**Mus musculus Slc19a1 (Reduced folate transporter)**

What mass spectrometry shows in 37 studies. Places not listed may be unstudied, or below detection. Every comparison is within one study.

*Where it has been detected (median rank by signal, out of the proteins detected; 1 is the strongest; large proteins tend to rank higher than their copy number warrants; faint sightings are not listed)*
- kidney tubules; no. 2400 of 6100 (2 studies, 2300 to 2500)
- kidney; no. 2700 of 5900 (14 studies, middle half 2300 to 3700)
- activated CD4+ T cells; no. 2600 of 4600 (2 studies, 2100 to 3100)
- Neuro-2a cells; no. 3800 of 7200 (2 studies, 3700 to 3800)
- glomerulus; no. 4100 of 7200 (2 studies, 3900 to 4200)
- NIH-3T3 cells; no. 4000 of 6800 (1 study)
- CD8+ T cells; no. 4300 of 7900 (1 study)
- BV-2 cells; no. 4000 of 6100 (2 studies, 3800 to 4200)
- brain; no. 5600 of 11000 (1 study)
- liver; no. 5800 of 11000 (1 study)
- brown adipose tissue; no. 5400 of 7900 (1 study)
- IMG microglial cells; no. 5500 of 8100 (1 study)

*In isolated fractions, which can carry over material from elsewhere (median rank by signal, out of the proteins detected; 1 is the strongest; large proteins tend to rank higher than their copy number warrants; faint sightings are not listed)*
- E0771 LM2 cells, plasma membrane; no. 1000 of 3300 (1 study)

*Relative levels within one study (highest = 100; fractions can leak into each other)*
- kidney 100, brain 26, liver 15
- kidney 100, brain 33, liver 28

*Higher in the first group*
- activated vs naive [primary B cells from mouse lymph nodes]: quantified only in Activated control (n=3)
- anti-CD40 + IL-4 (40 h) vs naive [B cells purified from lymph nodes of adult C57BL/6 mice]: quantified only in CD40 + IL-4 (n=3)
- anti-IgM + anti-CD40 + IL-4 (40 h) vs naive [B cells purified from lymph nodes of adult C57BL/6 mice]: quantified only in IgM + CD40 + IL-4 (n=3)
- anti-IgM + IL-4 (40 h) vs naive [B cells purified from lymph nodes of adult C57BL/6 mice]: quantified only in IgM + IL-4 (n=3)
- CD3/CD28 activation for 24 h vs non-stimulated, empty vector [primary CD4+ T cells from mice transduced with an empty vector]: 1.7-fold (n=4)
- CD3/CD28 activation for 48 h vs non-stimulated, empty vector [primary CD4+ T cells from mice transduced with an empty vector]: 2.1-fold (n=4)
- CRM12 C. rodentium-attached cells (6 dpi) vs uninfected [EpCAM+ colonic epithelial cells sorted from distal colon of C57BL/6 mice]: 1.5-fold (n=3)
- 4 weeks vs 1 week of age [kidney of C57BL/6J mice]: 4.9-fold (n=10)

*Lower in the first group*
- quizartinib (24 h) vs untreated [mouse Ba/F3 cells expressing FLT3-ITD with the insertion in the juxtamembrane domain]: 1.8-fold (n=4)
- C. rodentium-attached vs non-attached cells, wild-type infection at 6 dpi [EpCAM+ colonic epithelial cells sorted from distal colon of C57BL/6 mice]: 1.7-fold (n=3)
- C. rodentium-attached vs non-attached cells, CRM12 infection at 6 dpi [EpCAM+ colonic epithelial cells sorted from distal colon of C57BL/6 mice]: 1.4-fold (n=3)
- 50 nM rapamycin (40 h) vs DMSO in Elp3 knockout cells [mouse EPP2 pancreatic cancer cells with doxycycline-induced Cas9]: 3.3-fold (n=5)
- ischemia-reperfusion injury vs sham, both on control diet [kidney of male mice]: 1.7-fold (n=3)
- liver-specific Uox knockout vs control [kidney of mice with hepatocyte-specific Uox deletion and control mice]: 1.5-fold (n=6)

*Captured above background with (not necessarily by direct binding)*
- PSD95 intrabody-TurboID vs control TurboID, AppNL-G-F mice, 6 months [biotinylated proteins captured from hippocampal CA1 pyramidal neurons of mice]: quantified only in APP 6m PSD95 (n=4)
- hydroxylamine-treated vs no-hydroxylamine control, untreated cells [acyl-biotin exchange pull-downs from immortalized mouse bone marrow-derived macrophages]: quantified only in untreated HA+ (n=3)
- hydroxylamine-treated vs no-hydroxylamine control, LPS-stimulated cells [acyl-biotin exchange pull-downs from immortalized mouse bone marrow-derived macrophages]: quantified only in LPS HA+ (n=3)

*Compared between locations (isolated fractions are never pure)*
- kidney vs brain [Mus musculus]: 3.8-fold higher (n=2)
- kidney vs brain [Mus musculus]: 2.9-fold higher (n=2)
- TIS vs parental cell lysate [Mus musculus T-cell blasts]: quantified only in CD8 TIS (n=3)
- exosomes vs parental cell lysate [Mus musculus T-cell blasts]: quantified only in CD8 exosomes (n=3)